== Rbms1 (RNA-binding motif, single-stranded-interacting protein 1) in Rattus norvegicus ==

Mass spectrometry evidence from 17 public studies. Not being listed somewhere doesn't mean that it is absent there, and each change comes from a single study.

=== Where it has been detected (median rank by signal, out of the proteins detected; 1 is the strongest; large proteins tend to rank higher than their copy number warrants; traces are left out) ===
  bone marrow mesenchymal stromal cells; #1200 of 7300 (1 study)
  submandibular gland; #1400 of 4700 (1 study)
  atrial cardiomyocytes; #1500 of 4400 (1 study)
  NR8383 cells; #1700 of 6000 (1 study)
  cardiomyocytes; #1700 of 4000 (3 studies, 940 to 1900)
  lung; #2400 of 7600 (2 studies, 2300 to 2400)
  astrocytes; #2000 of 3700 (1 study)
  heart left ventricle; #2000 of 3300 (1 study)
  heart; #2800 of 5500 (2 studies, 2700 to 3000)
  testis; #3300 of 5600 (1 study)
  kidney; #4200 of 7600 (2 studies, 3900 to 4500)

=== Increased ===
  angiotumoroids of primary rat breast tumor cells co-cultured with adipose-derived microvascular fragments in low-attachment culture vs spheroids of primary rat breast tumor cells grown in low-attachment culture | angiotumoroid (tumor cells plus microvascular fragments) vs tumor cell spheroid | 1.7-fold (n=4)

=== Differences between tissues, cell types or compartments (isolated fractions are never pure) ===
  femoral bone tissue of rats | defect callus with scaffold vs contralateral bone, non-diabetic rats, 21 days | 1.6-fold higher (n=4)
  femoral bone tissue of rats | defect callus with scaffold vs contralateral bone, diabetic rats, 21 days | 1.7-fold higher (n=4)